Title: PC O-18:1_22:6

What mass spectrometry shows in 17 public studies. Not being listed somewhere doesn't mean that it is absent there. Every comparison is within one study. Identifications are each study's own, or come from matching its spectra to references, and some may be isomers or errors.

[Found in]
blood plasma (Homo sapiens); 2 studies
MIA PaCa-2 cells (Homo sapiens); 2 studies
heart (Mus musculus); 2 studies
HEK293 cells (Homo sapiens); 1 study
RCC4 cells (Homo sapiens); 1 study
dorsolateral prefrontal cortex (Homo sapiens); 1 study
brown adipose tissue (Mus musculus); 1 study
kidney (Mus musculus); 1 study
skeletal muscle (Mus musculus); 1 study
testis (Mus musculus); 1 study
embryonic fibroblasts (Mus musculus); 1 study
lung airways (Mus musculus); 1 study
blood serum (Mus musculus); 1 study
CD8+ T cells (Mus musculus); 1 study
bone marrow-derived macrophages (Mus musculus); 1 study
liver (Mus musculus); 1 study
brain (Mus musculus); 1 study
optic chiasm (Xenopus laevis); 1 study
optic tectum (Xenopus laevis); 1 study

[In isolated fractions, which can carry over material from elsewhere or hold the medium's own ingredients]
heart, mitochondria (Mus musculus); 1 study

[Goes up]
adipose tissue of wild-caught male Mozambique tilapia from Loskop Dam; pansteatitis vs healthy, in males: 2.6× (n=9)
microdissected lung airways of adult female BALB/c mice; house dust mite sensitization vs saline, filtered air: 2.8× (n=8)
microdissected lung airways of adult male BALB/c mice; house dust mite sensitization vs saline, filtered air: 1.8× (n=8)

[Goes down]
blood plasma of adult human donors; diabetic kidney disease vs healthy control: 1.6× (n=15)
bone marrow-derived macrophages from mice; LPS plus IFNγ vs untreated: 2.9× (n=4)
activated OT-I CD8+ T cells from mice expanded in culture; phosphoethanolamine (1 day) vs control medium: 4.6× (n=5)
activated OT-I CD8+ T cells from mice expanded in culture; phosphoethanolamine (3 days) vs control medium: 5.9× (n=5)
activated OT-I CD8+ T cells from mice expanded in culture; phosphoethanolamine (5 days) vs control medium: 7.7× (n=5)
skeletal muscle of 8-10 week old male C57BL/6J mice; Fads2 knockout vs wild type: 1.6× (n=3)